COG5 (Conserved oligomeric Golgi complex subunit 5), Arabidopsis thaliana

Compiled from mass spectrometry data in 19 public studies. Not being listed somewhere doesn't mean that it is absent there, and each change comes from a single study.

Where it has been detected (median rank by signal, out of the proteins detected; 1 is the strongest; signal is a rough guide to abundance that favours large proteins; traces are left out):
leaf epidermis (Arabidopsis thaliana with Fusarium graminearum) | no. 1200 of 3600 (1 study)
cell suspension culture | no. 1500 of 4800 (1 study)
leaf epidermis | no. 1800 of 3700 (1 study)
shoot | no. 2500 of 5200 (2 studies, 1600 to 3300)
seedling | no. 2500 of 5100 (6 studies, 2300 to 3100)
mature pollen | no. 2400 of 3700 (1 study)
seed | no. 3600 of 7800 (1 study)
whole plant | no. 3800 of 7700 (2 studies, 3300 to 4300)
rosette | no. 3100 of 4600 (2 studies, 2300 to 3900)
root | no. 4200 of 6600 (5 studies, 720 to 5200)

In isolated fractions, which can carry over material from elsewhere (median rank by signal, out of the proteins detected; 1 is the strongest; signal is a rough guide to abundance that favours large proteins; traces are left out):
seed, polysomes | no. 1600 of 6400 (1 study)

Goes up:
imbibed (48 h) vs freshly harvested seeds, polysomal fraction [seeds of Arabidopsis thaliana accession Col-0]: 2.4x (n=3)

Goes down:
carbon starvation vs control with carbon, in atg8 nine-gene mutant [Arabidopsis thaliana plants]: 1.7x (n=4)